== PG 20:3_22:6 ==

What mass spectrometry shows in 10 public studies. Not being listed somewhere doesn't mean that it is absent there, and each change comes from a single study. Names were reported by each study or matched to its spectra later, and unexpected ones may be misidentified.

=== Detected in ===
- liver (Mus musculus)  2 studies
- 17CM98 cells (Canis lupus familiaris)  1 study
- Abram cells (Canis lupus familiaris)  1 study
- Angus cells (Canis lupus familiaris)  1 study
- CML6M cells (Canis lupus familiaris)  1 study
- CMT12 cells (Canis lupus familiaris)  1 study
- CMT27 cells (Canis lupus familiaris)  1 study
- DH82 cells (Canis lupus familiaris)  1 study
- Den-HSA cells (Canis lupus familiaris)  1 study
- Gracie cells (Canis lupus familiaris)  1 study
- HMPOS cells (Canis lupus familiaris)  1 study
- Nike cells (Canis lupus familiaris)  1 study
- OS24 cells (Canis lupus familiaris)  1 study
- OSA8 cells (Canis lupus familiaris)  1 study
- PARKS cells (Canis lupus familiaris)  1 study
- STSA-1 cells (Canis lupus familiaris)  1 study
- Tyler1 cells (Canis lupus familiaris)  1 study
- Tyler2 cells (Canis lupus familiaris)  1 study
- Yamane cells (Canis lupus familiaris)  1 study
- A549 cells (Homo sapiens)  1 study
- A549 cells (Homo sapiens with Rickettsia parkeri)  1 study
- RCC4 cells (Homo sapiens)  1 study
- MCF10A cells (Homo sapiens)  1 study
- retina (Mus musculus)  1 study
- lung airways (Mus musculus)  1 study
- adipose tissue (Mus musculus)  1 study
- heart (Mus musculus)  1 study
- liver tumor (Mus musculus)  1 study

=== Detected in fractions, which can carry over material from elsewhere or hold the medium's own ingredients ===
- heart, mitochondria (Mus musculus)  1 study

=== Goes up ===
- microdissected lung airways of adult female BALB/c mice | house dust mite sensitization vs saline, filtered air | 1.8x (n=8)
- microdissected lung airways of adult male BALB/c mice | house dust mite sensitization vs saline, filtered air | 1.9x (n=8)